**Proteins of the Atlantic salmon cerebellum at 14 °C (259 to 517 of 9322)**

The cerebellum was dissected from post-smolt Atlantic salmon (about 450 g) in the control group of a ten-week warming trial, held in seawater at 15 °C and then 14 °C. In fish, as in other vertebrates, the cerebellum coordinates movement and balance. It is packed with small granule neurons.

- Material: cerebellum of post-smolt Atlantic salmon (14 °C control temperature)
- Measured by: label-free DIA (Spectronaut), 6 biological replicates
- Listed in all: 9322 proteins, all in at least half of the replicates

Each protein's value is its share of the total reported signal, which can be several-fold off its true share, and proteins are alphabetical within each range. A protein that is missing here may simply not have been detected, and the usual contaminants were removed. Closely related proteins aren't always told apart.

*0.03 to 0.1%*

| gene | name |
| --- | --- |
| 1433F | 14-3-3 protein eta |
| ACTN1 | Alpha-actinin-1 |
| AL7A1 | aldehyde dehydrogenase (NAD(+)) |
| amph | Amphiphysin isoform X1 |
| apex1 | DNA-(apurinic or apyrimidinic site) endonuclease |
| ARF1 | ADP-ribosylation factor |
| arpc1a | Actin-related protein 2/3 complex subunit |
| AT233 | Sodium/potassium-transporting ATPase subunit beta |
| ATPK | ATP synthase subunit f, mitochondrial |
| bin1 | Myc box-dependent-interacting protein 1 isoform X1 |
| cap1 | Adenylyl cyclase-associated protein 1 isoform X1 |
| cotl1 | Coactosin-like protein |
| CX6A1 | Cytochrome c oxidase subunit |
| DHSA | Succinate dehydrogenase [ubiquinone] flavoprotein subunit, mitochondrial |
| dpyl5 | Dihydropyrimidinase-related protein 5 isoform X1 |
| DYL1 | Dynein light chain |
| ECHB | Trifunctional enzyme subunit beta, mitochondrial |
| ENOG | phosphopyruvate hydratase |
| fkbp4 | peptidylprolyl isomerase |
| G6PI | Glucose-6-phosphate isomerase |
| gdh2 | Glutamate dehydrogenase |
| GMFB | Glia maturation factor |
| gnb2l1 | Guanine nucleotide binding protein (G protein) beta polypeptide 2-like 1 |
| gpm6a | Neuronal membrane glycoprotein M6-a |
| GSTA | Glutathione S-transferase A |
| H2A | Histone H2A |
| HMGB3 | High mobility group protein B3 |
| K2C8 | Keratin, type II cytoskeletal 8 |
| K6PP | ATP-dependent 6-phosphofructokinase |
| LOC100380661 | Synaptophysin |
| LOC100380691 | Guanine nucleotide-binding protein G(I)/G(S)/G(T) subunit beta-2 |
| LOC100380717 | Heat shock 70 kDa protein 4 isoform X1 |
| LOC100380751 | Tenascin isoform X1 |
| LOC100380855 | Nicotinamide phosphoribosyltransferase |
| LOC106563054 | Vacuolar proton pump subunit B |
| LOC106563390 | Vesicle-associated membrane protein 2-like |
| LOC106563909 | Amino acid transporter |
| LOC106565032 | Copine-3-like isoform X1 |
| LOC106565103 | Calcium-transporting ATPase |
| LOC106565155 | Transketolase-like |
| LOC106565226 | Keratin, type II cytoskeletal 8-like |
| LOC106565238 | Dihydropyrimidinase-related protein 2-like |
| LOC106565640 | Rootletin-like isoform X1 |
| LOC106565658 | Serine/arginine-rich splicing factor 3 isoform X2 |
| LOC106565818 | Ras-related protein Rab-7a |
| LOC106566115 | Rho GTPase-activating protein 40-like |
| LOC106566140 | Neurofilament medium polypeptide-like |
| LOC106566372 | glutathione transferase |
| LOC106566973 | Keratin, type II cytoskeletal 8-like |
| LOC106567028 | Neural cell adhesion molecule L1-like isoform X1 |
| LOC106567206 | small monomeric GTPase |
| LOC106567295 | Protein kinase C and casein kinase substrate in neurons protein 1-like |
| LOC106567641 | Heat shock cognate 70 kDa protein-like |
| LOC106567833 | Platelet-activating factor acetylhydrolase IB subunit beta-like isoform X1 |
| LOC106567875 | Sodium/potassium-transporting ATPase subunit beta |
| LOC106568455 | Alpha-adducin-like isoform X1 |
| LOC106568505 | Tubulin alpha chain |
| LOC106570219 | KH domain-containing, RNA-binding, signal transduction-associated protein 3-like isoform X1 |
| LOC106572481 | Ubiquitin-conjugating enzyme E2 variant 1 isoform X1 |
| LOC106572708 | Isocitrate dehydrogenase |
| LOC106572833 | Glutamate receptor |
| LOC106572983 | V-type proton ATPase subunit S1-like isoform X1 |
| LOC106573080 | Dynamin-1-like protein isoform X1 |
| LOC106573906 | Ras-related protein Rab-3 |
| LOC106574403 | Neuronal membrane glycoprotein M6-b-like isoform X1 |
| LOC106575318 | Calsequestrin |
| LOC106575390 | Guanine nucleotide-binding protein subunit alpha-11-like isoform X1 |
| LOC106575524 | Poly(RC)-binding protein 3-like isoform X1 |
| LOC106575541 | Pre-B-cell leukemia transcription factor-interacting protein 1-like isoform X1 |
| LOC106575572 | Sodium/potassium-transporting ATPase subunit alpha |
| LOC106575987 | Copine-8 isoform X1 |
| LOC106576021 | Phosphate carrier protein, mitochondrial |
| LOC106577574 | Coronin |
| LOC106577684 | RNA-binding protein 4B-like |
| LOC106578380 | Phosphatidylinositol 5-phosphate 4-kinase type-2 alpha isoform X1 |
| LOC106578694 | Myosin regulatory light chain 2, smooth muscle isoform |
| LOC106579140 | V-type proton ATPase subunit C |
| LOC106579285 | Cytosolic non-specific dipeptidase-like |
| LOC106579702 | Uncharacterized protein isoform X2 |
| LOC106580202 | oxoglutarate dehydrogenase (succinyl-transferring) |
| LOC106580348 | T-complex protein 1 subunit gamma |
| LOC106580436 | Septin |
| LOC106580748 | RNA-binding protein Nova-1-like isoform X1 |
| LOC106581053 | Protein NipSnap homolog 2-like |
| LOC106581699 | Actin-related protein 3-like |
| LOC106582071 | Ras-related protein Rab-5A-like |
| LOC106582844 | Band 4.1-like protein 1 isoform X1 |
| LOC106583096 | F-actin-capping protein subunit beta |
| LOC106583348 | Citrate synthase |
| LOC106584187 | Proteasome subunit alpha type |
| LOC106584406 | Guanine nucleotide-binding protein subunit alpha-11-like isoform X1 |
| LOC106584895 | Histone H2A |
| LOC106585072 | Aminopeptidase W07G4.4 |
| LOC106585124 | Serine/threonine-protein phosphatase |
| LOC106585487 | Cytochrome c oxidase subunit |
| LOC106585612 | Phytanoyl-CoA hydroxylase-interacting protein-like isoform X1 |
| LOC106586019 | CB1 cannabinoid receptor-interacting protein 1 |
| LOC106586211 | D-3-phosphoglycerate dehydrogenase |
| LOC106586297 | Methyltransferase DDB_G0268948 isoform X1 |
| LOC106586369 | 60 kDa heat shock protein, mitochondrial |
| LOC106587025 | oxoglutarate dehydrogenase (succinyl-transferring) |
| LOC106587217 | Neuroplastin-like isoform X1 |
| LOC106587500 | Coatomer subunit beta-like |
| LOC106587516 | hexokinase |
| LOC106588021 | V-type proton ATPase subunit |
| LOC106590138 | Tyrosine-protein kinase |
| LOC106590227 | Annexin |
| LOC106590467 | Pyruvate dehydrogenase E1 component subunit alpha |
| LOC106591291 | Deoxynucleoside triphosphate triphosphohydrolase SAMHD1 |
| LOC106591329 | Aspartate aminotransferase |
| LOC106592377 | Carboxypeptidase E |
| LOC106595636 | Methylthioribose-1-phosphate isomerase |
| LOC106596517 | NADH-ubiquinone oxidoreductase 75 kDa subunit, mitochondrial-like |
| LOC106596865 | 3-hydroxyisobutyrate dehydrogenase |
| LOC106597416 | Heat shock 70 kDa protein 4L-like |
| LOC106599584 | Ras-related protein Rab-2A |
| LOC106599679 | Beta-soluble NSF attachment protein-like isoform X1 |
| LOC106603154 | peptidylprolyl isomerase |
| LOC106603157 | Pyruvate carboxylase |
| LOC106603383 | Myelin proteolipid protein isoform X2 |
| LOC106604445 | Septin |
| LOC106605262 | Septin |
| LOC106606543 | Coagulation factor X-like |
| LOC106606732 | Cytochrome b-c1 complex subunit 2, mitochondrial-like |
| LOC106607249 | LIM and SH3 domain protein 1 |
| LOC106608059 | Spectrin beta chain |
| LOC106608629 | Serine/threonine-protein phosphatase |
| LOC106608730 | RNA-binding protein 4.1-like |
| LOC106610576 | Thioredoxin |
| LOC106611092 | Fumarate hydratase, mitochondrial |
| LOC106611643 | Annexin |
| LOC106612293 | Serine/arginine-rich splicing factor 2-like |
| LOC106612458 | Serine/threonine-protein phosphatase 2A 65 kDa regulatory subunit A beta isoform |
| LOC106612629 | Uncharacterized protein LOC106612629 |
| map1a | Microtubule-associated protein 1A isoform X1 |
| MYL6 | Myosin light polypeptide 6 |
| NDUAA | NADH dehydrogenase [ubiquinone] 1 alpha subcomplex subunit 10, mitochondrial |
| NDUAC | NADH dehydrogenase [ubiquinone] 1 alpha subcomplex subunit 12 |
| NDUBA | NADH dehydrogenase [ubiquinone] 1 beta subcomplex subunit 10 |
| NDUV1 | NADH dehydrogenase [ubiquinone] flavoprotein 1, mitochondrial |
| necp1 | Adaptin ear-binding coat-associated protein 1 isoform X1 |
| NSF | Vesicle-fusing ATPase |
| pdcd6ip | Programmed cell death 6-interacting protein isoform X1 |
| pp2bc | Serine/threonine-protein phosphatase |
| PPAC | Low molecular weight phosphotyrosine protein phosphatase |
| PRDX1 | Peroxiredoxin-1 |
| PRVA | Parvalbumin |
| pygma | Alpha-1,4 glucan phosphorylase |
| RBM4B | RNA-binding protein 4B |
| rtn4 | Reticulon |
| SH3L3 | SH3 domain-binding glutamic acid-rich-like protein 3 |
| SN25A | Multifunctional fusion protein |
| SODM | Superoxide dismutase |
| sptan1 | Spectrin alpha chain, non-erythrocytic 1 isoform X1 |
| stip1 | Stress-induced-phosphoprotein 1 (Hsp70/Hsp90-organizing) |
| synj1 | phosphoinositide 5-phosphatase |
| SYUB | Beta-synuclein |
| TCPA | T-complex protein 1 subunit alpha |
| TCPB | T-complex protein 1 subunit beta |
| TDX | Peroxiredoxin |
| TXD17 | Thioredoxin domain-containing protein 17 |
| UCRI | Cytochrome b-c1 complex subunit Rieske, mitochondrial |
| VATH | V-type proton ATPase subunit H |
| VISL1 | Visinin-like protein 1 |

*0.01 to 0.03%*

| gene | description |
| --- | --- |
| 6PGD | 6-phosphogluconate dehydrogenase, decarboxylating |
| A9A1A | 4-trimethylaminobutyraldehyde dehydrogenase |
| add2 | Beta-adducin isoform X1 |
| ANXA5 | Annexin |
| ARPC4 | Actin-related protein 2/3 complex subunit 4 |
| atp6v0a1 | V-type proton ATPase subunit a |
| CAZA1 | F-actin-capping protein subunit alpha |
| CBLN1 | Cerebellin-1 |
| cct7 | T-complex protein 1 subunit eta |
| cdipt | CDP-diacylglycerol--inositol 3-phosphatidyltransferase |
| dj-1 | protein deglycase |
| ETFA | Electron transfer flavoprotein subunit alpha |
| hnrnpk | Heterogeneous nuclear ribonucleoprotein K |
| hsp10 | Heat shock protein 10 isoform X1 |
| immt | MICOS complex subunit MIC60 |
| lmnb2 | Lamin-B2 |
| LOC100380730 | UDP-N-acetylglucosamine--peptide N-acetylglucosaminyltransferase 110 kDa subunit |
| LOC106560589 | Histidine-rich glycoprotein-like |
| LOC106562310 | AP-2 complex subunit alpha |
| LOC106563059 | Beta-centractin-like |
| LOC106563153 | Calcium-transporting ATPase |
| LOC106563967 | Acetyltransferase component of pyruvate dehydrogenase complex |
| LOC106565197 | Isocitrate dehydrogenase |
| LOC106566064 | Guanine nucleotide-binding protein G(I) subunit alpha-2 isoform X1 |
| LOC106566800 | Microtubule-associated protein RP/EB family member 1-like |
| LOC106566841 | Calcium-transporting ATPase |
| LOC106567091 | Tubulin alpha chain |
| LOC106568347 | Heterogeneous nuclear ribonucleoprotein K |
| LOC106568532 | asparagine--tRNA ligase |
| LOC106568761 | UMP-CMP kinase |
| LOC106568867 | Protein phosphatase 1 regulatory subunit 7 |
| LOC106569494 | Calcium-binding mitochondrial carrier protein Aralar1-like |
| LOC106571588 | Heat shock protein HSP 90-alpha 1-like |
| LOC106572118 | NSFL1 cofactor p47 |
| LOC106572754 | serine--tRNA ligase |
| LOC106572957 | Transketolase-like |
| LOC106573305 | Ubiquitin-conjugating enzyme E2 N |
| LOC106573572 | Heterogeneous nuclear ribonucleoprotein M-like isoform X1 |
| LOC106573845 | Aspartyl aminopeptidase |
| LOC106577544 | Serine/threonine-protein phosphatase |
| LOC106577969 | Purkinje cell protein 4-like protein 1 |
| LOC106579880 | Dihydropyrimidinase-related protein 2-like |
| LOC106580678 | RNA-binding protein FUS-like isoform X1 |
| LOC106580806 | Limbic system-associated membrane protein-like isoform X1 |
| LOC106582471 | Heterogeneous nuclear ribonucleoprotein A3-like |
| LOC106584129 | Uncharacterized protein LOC106584129 isoform X1 |
| LOC106584362 | Phosphatase and actin regulator 4 |
| LOC106584919 | Neurofilament medium polypeptide-like |
| LOC106585546 | Synapsin-1-like isoform X1 |
| LOC106586816 | Neuronal membrane glycoprotein M6-b-like isoform X1 |
| LOC106587011 | Myosin-10 isoform X1 |
| LOC106587673 | Unconventional myosin-Va-like |
| LOC106587987 | Secernin-2-like |
| LOC106588321 | Interleukin enhancer-binding factor 2 homolog |
| LOC106588414 | Sodium/potassium-transporting ATPase subunit alpha |
| LOC106589908 | Annexin |
| LOC106591812 | Galectin |
| LOC106592593 | Dynamin-2-like |
| LOC106593394 | Polyadenylate-binding protein |
| LOC106598797 | Profilin |
| LOC106599871 | ADP-ribosylation factor |
| LOC106600981 | LIM and SH3 domain protein 1 |
| LOC106601552 | Branched-chain-amino-acid aminotransferase |
| LOC106601877 | Elongation factor Tu |
| LOC106603145 | Peroxiredoxin-5 |
| LOC106603296 | Non-POU domain-containing octamer-binding protein-like isoform X1 |
| LOC106604941 | Heterogeneous nuclear ribonucleoprotein A0-like |
| LOC106606490 | Heat shock 70 kDa protein 12A-like isoform X1 |
| LOC106607032 | 40S ribosomal protein SA |
| LOC106608593 | RNA-binding protein 4.1-like isoform X1 |
| LOC106608917 | Calcium-transporting ATPase |
| LOC106609408 | Protein lin-7 homolog |
| LOC106609764 | Nucleosome assembly protein 1-like 1-A isoform X1 |
| LOC106611176 | Proteasome subunit alpha type-6 |
| LOC106611459 | Alpha-1,4 glucan phosphorylase |
| LOC106611940 | Heterogeneous nuclear ribonucleoprotein A/B-like isoform X2 |
| LOC106612603 | Alpha-actinin-4 isoform X1 |
| LOC106612789 | Serine/arginine-rich splicing factor 1B-like |
| LOC106612827 | T-complex protein 1 subunit zeta |
| M2OM | Mitochondrial 2-oxoglutarate/malate carrier protein |
| MP2K2 | Dual specificity mitogen-activated protein kinase kinase 2 |
| ncam1 | Neural cell adhesion molecule 1 isoform X1 |
| NDUB3 | NADH dehydrogenase [ubiquinone] 1 beta subcomplex subunit 3 |
| nefl | Neurofilament light polypeptide isoform X1 |
| OLA1 | Obg-like ATPase 1 |
| PSA4 | Proteasome subunit alpha type |
| psat1 | Phosphoserine aminotransferase |
| PSB2 | Proteasome subunit beta |
| psmc2 | 26S protease regulatory subunit 7 |
| pura | Transcriptional activator protein Pur-alpha |
| rtn1 | Reticulon |
| sncg | Gamma-synuclein |
| TCP4 | Activated RNA polymerase II transcriptional coactivator p15 |
| UB2V1 | Ubiquitin-conjugating enzyme E2 variant 1 |
| uba1 | Ubiquitin-like modifier-activating enzyme 1 |